# Polar metabolites of goat milk by reversed-phase LC-MS in positive ion mode

Whole milk from healthy dairy goats was extracted with a methanol–chloroform–milk mixture and analysed by reversed-phase liquid chromatography coupled to high-resolution mass spectrometry in positive ion mode. The work belongs to an effort to build reference metabolite profiles of goat plasma, milk and feces with standardised preparation procedures. Positive ionisation favours nitrogen-containing compounds such as amino acids, quaternary amines and nucleosides, so sugars are poorly represented.

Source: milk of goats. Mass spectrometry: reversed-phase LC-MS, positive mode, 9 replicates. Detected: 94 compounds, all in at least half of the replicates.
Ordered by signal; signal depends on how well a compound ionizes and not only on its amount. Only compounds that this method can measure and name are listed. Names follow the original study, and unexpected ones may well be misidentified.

Rank	Compound
1	Betaine
2	Valine
3	Hippuric acid
4	Creatine
5	Carnitine
6	Uracil
7	Creatinine
8	Nicotinamide
9	Phosphoethanolamine
10	Pantothenic acid
11	Glutamine
12	Paraxanthine
13	Methyl indole-3-acetate
14	Aspartic acid
15	Thiamine monophosphate
16	Lactose
17	Proline
18	Tyrosine
19	Inosine
20	Adenosine
21	Phenylalanine
22	5-Aminopentanoic acid
23	beta-Alanine
24	3-(2-Hydroxyphenyl)propanoic acid
25	Phosphocreatine
26	Glycine
27	Citrulline
28	Glutamic acid
29	Guanosine
30	5-Aminolevulinic acid or 4-Hydroxyproline
31	Serine
32	Threonine
33	N-Acetylphenylalanine
34	Arginine
35	Kynurenic acid
36	3-Methylhistidine
37	N-Acetylalanine
38	2-Aminophenol
39	Glycocholic acid
40	Oleic acid
41	Asparagine
42	Biotin
43	Lysine
44	Urocanic acid
45	1-Aminocyclopropanecarboxylic acid
46	MG 14:0
47	Kynurenine
48	Phenylacetaldehyde
49	AMP
50	Glycerophosphocholine
51	Glucosamine 6-phosphate
52	Cytosine
53	Hypoxanthine
54	Histidine
55	myo-Inositol
56	Nicotinic acid
57	Choline
58	Guanidoacetic acid
59	GABA
60	Dihydrouracil
61	N-Acetyllysine
62	Glycerol 3-phosphate
63	12-Hydroxydodecanoic acid
64	5'-Methylthioadenosine
65	Galactosamine
66	N-Acetylmannosamine
67	Xanthine
68	N-Acetylneuraminic acid
69	Suberic acid
70	Pterin
71	4-Hydroxyphenylpyruvic acid
72	Cortisol
73	CMP
74	Ornithine
75	GMP
76	Ureidopropionic acid
77	Tryptophanol
78	4-Guanidinobutanoic acid
79	3-Methyladenine
80	Diaminopimelic acid
81	Methylguanidine
82	5-Methylcytosine
83	N-Acetylleucine
84	Phosphorylcholine
85	Isopentenyl pyrophosphate
86	Glyceryl monoacetate
87	UMP
88	2-Hydroxyphenylacetic acid
89	Cholic acid
90	Theobromine
91	Phenylethylamine
92	Pipecolic acid
93	Imidazoleacetic acid
94	Pyridoxamine

Osmolytes and nitrogenous compounds typical of ruminant milk lead the list, including betaine, carnitine, creatine and creatinine, alongside hippuric acid, a glycine conjugate of benzoate that comes from microbial breakdown of plant phenolics in the rumen. Lactose, the dominant milk solute, ranks low here because it ionises poorly under these conditions.